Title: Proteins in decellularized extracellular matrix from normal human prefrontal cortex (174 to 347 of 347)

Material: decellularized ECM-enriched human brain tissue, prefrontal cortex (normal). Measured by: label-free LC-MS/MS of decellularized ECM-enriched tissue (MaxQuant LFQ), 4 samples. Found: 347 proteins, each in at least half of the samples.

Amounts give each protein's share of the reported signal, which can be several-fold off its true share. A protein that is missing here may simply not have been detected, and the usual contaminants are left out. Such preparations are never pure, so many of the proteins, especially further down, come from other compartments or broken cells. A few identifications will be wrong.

174. DDX3X (ATP-dependent RNA helicase DDX3X)	270 ppm, known location: cell membrane and nucleus
175. CTNNB1 (Catenin beta-1)	270 ppm, detected in 3 of 4, known location: cytoplasm and nucleus
176. EEF2 (Elongation factor 2)	260 ppm, detected in 3 of 4, known location: cytoplasm and nucleus
177. PTGES3 (Prostaglandin E synthase 3)	260 ppm, detected in 2 of 4, known location: cytoplasm
178. EHD2 (EH domain-containing protein 2)	260 ppm, known location: cell membrane and membrane
179. RAB10 (Ras-related protein Rab-10)	260 ppm, detected in 3 of 4, known location: cytoplasmic vesicle membrane and Golgi
180. ATP6V0A1 (V-type proton ATPase 116 kDa subunit a 1)	260 ppm, detected in 3 of 4, known location: cytoplasmic vesicle and clathrin-coated vesicle membrane
181. USP5 (Ubiquitin carboxyl-terminal hydrolase 5)	250 ppm, detected in 3 of 4, known location: cytoplasm and stress granule
182. AHCYL1/AHCYL2 (S-adenosylhomocysteine hydrolase-like protein 1)	250 ppm, known location: endoplasmic reticulum and cytoplasm
183. CRIP2 (Cysteine-rich protein 2)	250 ppm, detected in 3 of 4
184. DNM2 (Dynamin-2)	250 ppm, detected in 2 of 4, known location: cytoplasm and cytoskeleton
185. ALDH6A1 (Methylmalonate-semialdehyde/malonate-semialdehyde dehydrogenase [acylating], mitochondrial)	240 ppm, detected in 3 of 4, known location: mitochondrion
186. HNRNPDL (Heterogeneous nuclear ribonucleoprotein D-like)	240 ppm, detected in 3 of 4, known location: nucleus and cytoplasm
187. HNRNPA1/HNRNPA1L2 (Heterogeneous nuclear ribonucleoprotein A1)	240 ppm, detected in 3 of 4, known location: nucleus and cytoplasm
188. CAMK2D (Calcium/calmodulin-dependent protein kinase type II subunit delta)	240 ppm, detected in 3 of 4, known location: cell membrane and sarcolemma
189. PRDX2 (Peroxiredoxin-2)	230 ppm, detected in 3 of 4, known location: cytoplasm
190. RPN1 (Dolichyl-diphosphooligosaccharide--protein glycosyltransferase subunit 1)	230 ppm, known location: endoplasmic reticulum and melanosome
191. OTUB1 (Ubiquitin thioesterase OTUB1)	230 ppm, detected in 3 of 4, known location: cytoplasm
192. ESYT1 (Extended synaptotagmin-1)	230 ppm, detected in 3 of 4, known location: endoplasmic reticulum and cell membrane
193. C4A/C4B (Complement C4-A)	230 ppm, detected in 3 of 4, known location: secreted and synapse
194. RPL6 (Large ribosomal subunit protein eL6)	220 ppm, detected in 3 of 4, known location: cytoplasm and cytosol
195. STAT3 (Signal transducer and activator of transcription 3)	220 ppm, detected in 3 of 4, known location: cytoplasm and nucleus
196. H1-0 (Histone H1.0)	220 ppm, detected in 3 of 4, known location: nucleus and chromosome
197. IGHM (Immunoglobulin heavy constant mu)	220 ppm, detected in 2 of 4, known location: secreted and cell membrane
198. GLUD1/GLUD2 (Glutamate dehydrogenase 1, mitochondrial)	210 ppm, detected in 3 of 4, known location: mitochondrion and endoplasmic reticulum
199. TNXB (Tenascin-X)	210 ppm, detected in 3 of 4, known location: secreted and extracellular space
200. ANXA1 (Annexin A1)	210 ppm, detected in 3 of 4, known location: nucleus and cytoplasm
201. EHD3/EHD1 (EH domain-containing protein 3)	210 ppm, detected in 3 of 4, known location: recycling endosome membrane and cell membrane
202. SRSF1 (Serine/arginine-rich splicing factor 1)	210 ppm, detected in 2 of 4, known location: cytoplasm and nucleus
203. NCDN (Neurochondrin)	200 ppm, detected in 3 of 4, known location: cytoplasm and cytosol
204. RASIP1 (Ras-interacting protein 1)	190 ppm, detected in 3 of 4, known location: cytoplasm and perinuclear region
205. MAPRE2 (Microtubule-associated protein RP/EB family member 2)	190 ppm, detected in 3 of 4, known location: cytoplasm and cytoskeleton
206. CKMT1A (Creatine kinase U-type, mitochondrial)	190 ppm, detected in 3 of 4, known location: mitochondrion
207. MYH11 (Myosin-11)	190 ppm, detected in 3 of 4, known location: melanosome
208. TPP1 (Tripeptidyl-peptidase 1)	180 ppm, known location: lysosome and melanosome
209. DNM3 (Dynamin-3)	180 ppm, detected in 3 of 4, known location: cytoplasm and cytoskeleton
210. DNM1 (Dynamin-1)	180 ppm, known location: cell membrane and membrane
211. SORBS1 (Sorbin and SH3 domain-containing protein 1)	180 ppm, known location: cell junction and adherens junction
212. UQCRC2 (Cytochrome b-c1 complex subunit 2, mitochondrial)	180 ppm, detected in 2 of 4, known location: mitochondrion
213. ITIH5 (Inter-alpha-trypsin inhibitor heavy chain H5)	170 ppm, known location: secreted
214. GPI (Glucose-6-phosphate isomerase)	170 ppm, detected in 3 of 4, known location: cytoplasm and secreted
215. TUBB6 (Tubulin beta-6 chain)	170 ppm, detected in 3 of 4, known location: cytoplasm and cytoskeleton
216. SLC25A11 (Mitochondrial 2-oxoglutarate/malate carrier protein)	170 ppm, detected in 3 of 4, known location: mitochondrion
217. ATP1A3 (Sodium/potassium-transporting ATPase subunit alpha-3)	170 ppm, detected in 3 of 4, known location: cell membrane
218. DDX39B (Spliceosome RNA helicase DDX39B)	170 ppm, detected in 3 of 4, known location: nucleus and cytoplasm
219. ARHGAP1 (Rho GTPase-activating protein 1)	160 ppm, detected in 2 of 4, known location: cytoplasm
220. MYH10 (Myosin-10)	160 ppm, detected in 3 of 4, known location: cell projection and lamellipodium
221. GNA11 (Guanine nucleotide-binding protein subunit alpha-11)	160 ppm, detected in 2 of 4, known location: cell membrane and cytoplasm
222. DPT (Dermatopontin)	150 ppm, detected in 3 of 4, known location: secreted and extracellular space
223. AP2A1 (AP-2 complex subunit alpha-1)	150 ppm, detected in 3 of 4, known location: cell membrane and membrane
224. SLC25A5 (ADP/ATP translocase 2)	150 ppm, detected in 3 of 4, known location: mitochondrion and membrane
225. CBR1 (Carbonyl reductase [NADPH] 1)	150 ppm, detected in 2 of 4, known location: cytoplasm
226. PRDX5 (Peroxiredoxin-5, mitochondrial)	150 ppm, detected in 2 of 4, known location: mitochondrion and cytoplasm
227. ILK (Scaffold protein ILK)	150 ppm, detected in 2 of 4, known location: cell junction and focal adhesion
228. COL14A1 (Collagen alpha-1(XIV) chain)	150 ppm, detected in 2 of 4, known location: secreted and extracellular space
229. ATP5MF (ATP synthase F(0) complex subunit f, mitochondrial)	150 ppm, known location: mitochondrion
230. RPS16 (Small ribosomal subunit protein uS9)	150 ppm, detected in 2 of 4, known location: cytoplasm and nucleus
231. DARS1 (Aspartate--tRNA ligase, cytoplasmic)	140 ppm, detected in 2 of 4, known location: cytoplasm and cytosol
232. LDHA (L-lactate dehydrogenase A chain)	140 ppm, detected in 3 of 4, known location: cytoplasm
233. EPB41L2 (Band 4.1-like protein 2)	140 ppm, detected in 2 of 4, known location: cytoplasm and cytoskeleton
234. COX7A2 (Cytochrome c oxidase subunit 7A2, mitochondrial)	140 ppm, detected in 2 of 4, known location: mitochondrion
235. PPIA (Peptidyl-prolyl cis-trans isomerase A)	140 ppm, detected in 2 of 4, known location: cytoplasm and secreted
236. COX4I1 (Cytochrome c oxidase subunit 4 isoform 1, mitochondrial)	140 ppm, detected in 3 of 4, known location: mitochondrion
237. TMEM43 (Transmembrane protein 43)	140 ppm, detected in 3 of 4, known location: endoplasmic reticulum and nucleus
238. PRELP (Prolargin)	140 ppm, detected in 3 of 4, known location: secreted and extracellular space
239. PPP1CB/PPP1CC/PPP1CA (Serine/threonine-protein phosphatase PP1-beta catalytic subunit)	140 ppm, detected in 3 of 4, known location: cytoplasm and nucleus
240. RAB2A/RAB2B (Ras-related protein Rab-2A)	140 ppm, detected in 3 of 4, known location: endoplasmic reticulum and melanosome
241. TKT (Transketolase)	130 ppm, detected in 2 of 4
242. HNRNPC/HNRNPCL4/HNRNPCL1/… (Heterogeneous nuclear ribonucleoproteins C1/C2)	130 ppm, detected in 2 of 4, known location: nucleus
243. RPL14 (Large ribosomal subunit protein eL14)	130 ppm, detected in 2 of 4, known location: cytoplasm
244. FASN (Fatty acid synthase)	130 ppm, detected in 2 of 4, known location: cytoplasm and melanosome
245. SFPQ (Splicing factor, proline- and glutamine-rich)	130 ppm, detected in 2 of 4, known location: nucleus and cytoplasm
246. NAPB (Beta-soluble NSF attachment protein)	130 ppm, detected in 2 of 4, known location: membrane
247. SYNJ1 (Synaptojanin-1)	130 ppm, detected in 3 of 4, known location: cytoplasm and perinuclear region
248. MATR3 (Matrin-3)	130 ppm, detected in 2 of 4, known location: nucleus
249. GNAS (Guanine nucleotide-binding protein G(s) subunit alpha isoforms short)	130 ppm, detected in 2 of 4, known location: cell membrane
250. IDH3A (Isocitrate dehydrogenase [NAD] subunit alpha, mitochondrial)	120 ppm, detected in 2 of 4, known location: mitochondrion
251. ENO1 (Alpha-enolase)	120 ppm, detected in 2 of 4, known location: cytoplasm and cell membrane
252. UTRN (Utrophin)	120 ppm, detected in 2 of 4, known location: postsynaptic cell membrane and cytoplasm
253. PAFAH1B1 (Platelet-activating factor acetylhydrolase IB subunit beta)	120 ppm, detected in 2 of 4, known location: cytoplasm and cytoskeleton
254. COPA (Coatomer subunit alpha)	120 ppm, detected in 2 of 4, known location: cytoplasm and Golgi
255. PFKP (ATP-dependent 6-phosphofructokinase, platelet type)	120 ppm, detected in 3 of 4, known location: cytoplasm
256. C3 (Complement C3)	120 ppm, detected in 2 of 4, known location: secreted and cell surface
257. TNS2 (Tensin-2)	120 ppm, detected in 2 of 4, known location: cell junction and focal adhesion
258. DPYSL3 (Dihydropyrimidinase-related protein 3)	120 ppm, detected in 2 of 4, known location: cytoplasm and cell projection
259. DCLK1 (Serine/threonine-protein kinase DCLK1)	120 ppm, detected in 2 of 4
260. SDCBP (Syntenin-1)	120 ppm, detected in 3 of 4, known location: cell junction and focal adhesion
261. HNRNPR (Heterogeneous nuclear ribonucleoprotein R)	120 ppm, detected in 2 of 4, known location: nucleus and microsome
262. RPS9 (Small ribosomal subunit protein uS4)	120 ppm, detected in 2 of 4, known location: cytoplasm and nucleus
263. EIF4H (Eukaryotic translation initiation factor 4H)	120 ppm, detected in 2 of 4, known location: cytoplasm and perinuclear region
264. EPB41L3 (Band 4.1-like protein 3)	120 ppm, detected in 2 of 4, known location: cytoplasm and cytoskeleton
265. COL4A6 (Collagen alpha-6(IV) chain)	110 ppm, detected in 2 of 4, known location: secreted and extracellular space
266. XRCC5 (X-ray repair cross-complementing protein 5)	110 ppm, detected in 2 of 4, known location: nucleus and nucleolus
267. NUMA1 (Nuclear mitotic apparatus protein 1)	110 ppm, detected in 2 of 4, known location: nucleus and nucleoplasm
268. ACO2 (Aconitate hydratase, mitochondrial)	110 ppm, detected in 2 of 4, known location: mitochondrion
269. NDUFA4 (Cytochrome c oxidase subunit NDUFA4)	110 ppm, detected in 2 of 4, known location: mitochondrion
270. HSPA12A (Heat shock 70 kDa protein 12A)	110 ppm, detected in 2 of 4, known location: cytoplasm and nucleus
271. MYL6 (Myosin light polypeptide 6)	110 ppm, detected in 2 of 4
272. RAP1B/RAP1BL/RAP1A (Ras-related protein Rap-1b)	110 ppm, detected in 3 of 4, known location: cell membrane and cytoplasm
273. NSF (Vesicle-fusing ATPase)	110 ppm, detected in 3 of 4, known location: cytoplasm
274. NES (Nestin)	110 ppm, detected in 3 of 4
275. CRTAC1 (Cartilage acidic protein 1)	110 ppm, detected in 2 of 4, known location: secreted and extracellular space
276. PTBP1 (Polypyrimidine tract-binding protein 1)	100 ppm, detected in 2 of 4, known location: nucleus
277. MGST3 (Glutathione S-transferase 3, mitochondrial)	100 ppm, detected in 3 of 4, known location: mitochondrion
278. TMT1A (Thiol S-methyltransferase TMT1A)	100 ppm, detected in 2 of 4, known location: lipid droplet and endoplasmic reticulum
279. SUCLA2 (Succinate--CoA ligase [ADP-forming] subunit beta, mitochondrial)	99 ppm, detected in 2 of 4, known location: mitochondrion
280. LDHB (L-lactate dehydrogenase B chain)	91 ppm, detected in 2 of 4, known location: cytoplasm and mitochondrion
281. STX1A (Syntaxin-1A)	91 ppm, detected in 2 of 4, known location: cytoplasmic vesicle and secretory vesicle
282. PPP2R1A (Serine/threonine-protein phosphatase 2A 65 kDa regulatory subunit A alpha isoform)	85 ppm, detected in 2 of 4, known location: cytoplasm and nucleus
283. UCHL1 (Ubiquitin carboxyl-terminal hydrolase isozyme L1)	85 ppm, detected in 2 of 4, known location: cytoplasm and endoplasmic reticulum
284. DHX9 (ATP-dependent RNA helicase A)	85 ppm, detected in 2 of 4, known location: nucleus and nucleoplasm
285. IQGAP1 (Ras GTPase-activating-like protein IQGAP1)	85 ppm, detected in 2 of 4, known location: cell membrane and nucleus
286. DDX1 (ATP-dependent RNA helicase DDX1)	85 ppm, detected in 2 of 4, known location: nucleus and cytoplasm
287. KANK3 (KN motif and ankyrin repeat domain-containing protein 3)	83 ppm, detected in 2 of 4
288. RPSA (Small ribosomal subunit protein uS2)	82 ppm, detected in 2 of 4, known location: cell membrane and cytoplasm
289. CCT4 (T-complex protein 1 subunit delta)	80 ppm, detected in 2 of 4, known location: cytoplasm and melanosome
290. ATIC (Bifunctional purine biosynthesis protein ATIC)	78 ppm, detected in 2 of 4, known location: cytoplasm and cytosol
291. UBA1 (Ubiquitin-like modifier-activating enzyme 1)	74 ppm, detected in 2 of 4, known location: cytoplasm and mitochondrion
292. VCAN (Versican core protein)	74 ppm, detected in 2 of 4, known location: secreted and extracellular space
293. DBN1 (Drebrin)	74 ppm, detected in 2 of 4, known location: cytoplasm and cell projection
294. ERLIN2 (Erlin-2)	72 ppm, detected in 2 of 4, known location: endoplasmic reticulum
295. SNAP91 (Clathrin coat assembly protein AP180)	72 ppm, detected in 2 of 4, known location: cell membrane and membrane
296. ATP6V1A (V-type proton ATPase catalytic subunit A)	70 ppm, detected in 2 of 4, known location: cytoplasm and cytosol
297. VTN (Vitronectin)	70 ppm, detected in 2 of 4, known location: secreted and extracellular space
298. ACTR1A (Alpha-centractin)	70 ppm, detected in 2 of 4, known location: cytoplasm and cytoskeleton
299. NDUFA9 (NADH dehydrogenase [ubiquinone] 1 alpha subcomplex subunit 9, mitochondrial)	69 ppm, detected in 2 of 4, known location: mitochondrion
300. RPL7 (Large ribosomal subunit protein uL30)	69 ppm, detected in 2 of 4, known location: cytoplasm
301. COL21A1 (Collagen alpha-1(XXI) chain)	69 ppm, detected in 2 of 4, known location: secreted and extracellular space
302. PRKCA (Protein kinase C alpha type)	68 ppm, detected in 2 of 4, known location: cytoplasm and cell membrane
303. USO1 (General vesicular transport factor p115)	67 ppm, detected in 2 of 4, known location: cytoplasm and cytosol
304. GANAB (Neutral alpha-glucosidase AB)	67 ppm, detected in 2 of 4, known location: endoplasmic reticulum and Golgi
305. NCL (Nucleolin)	63 ppm, detected in 2 of 4, known location: nucleus and nucleolus
306. CRKL (Crk-like protein)	62 ppm, detected in 2 of 4
307. XRCC6 (X-ray repair cross-complementing protein 6)	62 ppm, detected in 2 of 4, known location: nucleus and chromosome
308. TCP1 (T-complex protein 1 subunit alpha)	62 ppm, detected in 2 of 4, known location: cytoplasm and cytosol
309. CCT2 (T-complex protein 1 subunit beta)	61 ppm, detected in 2 of 4, known location: cytoplasm
310. SRI (Sorcin)	61 ppm, detected in 2 of 4, known location: cytoplasm and sarcoplasmic reticulum membrane
311. SERPINH1 (Serpin H1)	61 ppm, detected in 2 of 4, known location: endoplasmic reticulum
312. AK1 (Adenylate kinase isoenzyme 1)	60 ppm, detected in 2 of 4, known location: cytoplasm
313. LAMC3 (Laminin subunit gamma-3)	60 ppm, detected in 2 of 4, known location: secreted and extracellular space
314. SLC25A12 (Electrogenic aspartate/glutamate antiporter SLC25A12, mitochondrial)	59 ppm, detected in 2 of 4, known location: mitochondrion
315. TAGLN2 (Transgelin-2)	58 ppm, detected in 2 of 4
316. MYO1B (Unconventional myosin-Ib)	57 ppm, detected in 2 of 4
317. PGRMC1 (Membrane-associated progesterone receptor component 1)	57 ppm, detected in 2 of 4, known location: microsome membrane and smooth endoplasmic reticulum membrane
318. ANK2 (Ankyrin-2)	57 ppm, detected in 2 of 4, known location: cytoplasm and cytoskeleton
319. PDIA3 (Protein disulfide-isomerase A3)	56 ppm, detected in 2 of 4, known location: endoplasmic reticulum and melanosome
320. ANXA6 (Annexin A6)	53 ppm, detected in 2 of 4, known location: cytoplasm and melanosome
321. PRKCG (Protein kinase C gamma type)	53 ppm, detected in 2 of 4, known location: cytoplasm and perinuclear region
322. KANK2 (KN motif and ankyrin repeat domain-containing protein 2)	53 ppm, detected in 2 of 4, known location: cytoplasm and mitochondrion
323. NEFH (Neurofilament heavy polypeptide)	53 ppm, detected in 2 of 4, known location: cytoplasm and cytoskeleton
324. ACSL3 (Fatty acid CoA ligase Acsl3)	52 ppm, detected in 2 of 4, known location: mitochondrion and peroxisome
325. GSTM3 (Glutathione S-transferase Mu 3)	51 ppm, detected in 2 of 4, known location: cytoplasm
326. OPTN (Optineurin)	50 ppm, detected in 2 of 4, known location: cytoplasm and perinuclear region
327. KPNB1 (Importin subunit beta-1)	49 ppm, detected in 2 of 4, known location: cytoplasm and nucleus
328. RRAS (Ras-related protein R-Ras)	49 ppm, detected in 2 of 4, known location: cell membrane
329. BLVRB (Flavin reductase (NADPH))	49 ppm, detected in 2 of 4, known location: cytoplasm
330. ESYT2 (Extended synaptotagmin-2)	48 ppm, detected in 2 of 4, known location: cell membrane and endoplasmic reticulum
331. HSD17B12 (Very-long-chain 3-oxoacyl-CoA reductase)	48 ppm, detected in 2 of 4, known location: endoplasmic reticulum
332. CNTN1 (Contactin-1)	47 ppm, detected in 2 of 4, known location: cell membrane
333. RPN2 (Dolichyl-diphosphooligosaccharide--protein glycosyltransferase subunit 2)	46 ppm, detected in 2 of 4, known location: endoplasmic reticulum
334. AKR1A1 (Aldo-keto reductase family 1 member A1)	43 ppm, detected in 2 of 4, known location: cytoplasm and cytosol
335. TGFB1I1 (Transforming growth factor beta-1-induced transcript 1 protein)	41 ppm, detected in 2 of 4, known location: cell junction and focal adhesion
336. CDC37 (Hsp90 co-chaperone Cdc37)	41 ppm, detected in 2 of 4, known location: cytoplasm
337. CYFIP1 (Cytoplasmic FMR1-interacting protein 1)	40 ppm, detected in 2 of 4, known location: cytoplasm and perinuclear region
338. RAB3A (Ras-related protein Rab-3A)	39 ppm, detected in 2 of 4, known location: cytoplasm and cytosol
339. MYOF (Myoferlin)	38 ppm, detected in 2 of 4, known location: cell membrane and nucleus
340. ATP5F1C (ATP synthase F(1) complex subunit gamma, mitochondrial)	36 ppm, detected in 2 of 4, known location: mitochondrion
341. PHGDH (D-3-phosphoglycerate dehydrogenase)	33 ppm, detected in 2 of 4
342. ANXA5 (Annexin A5)	32 ppm, detected in 2 of 4
343. TRIM25 (E3 ubiquitin/ISG15 ligase TRIM25)	30 ppm, detected in 2 of 4, known location: cytoplasm and stress granule
344. CCT7 (T-complex protein 1 subunit eta)	28 ppm, detected in 2 of 4, known location: cytoplasm
345. SAMM50 (Sorting and assembly machinery component 50 homolog)	27 ppm, detected in 2 of 4, known location: mitochondrion and cytoplasm
346. DNM1L (Dynamin-1-like protein)	25 ppm, detected in 2 of 4, known location: cytoplasm and cytosol
347. RPS7 (Small ribosomal subunit protein eS7)	17 ppm, detected in 2 of 4, known location: cytoplasm and cytoskeleton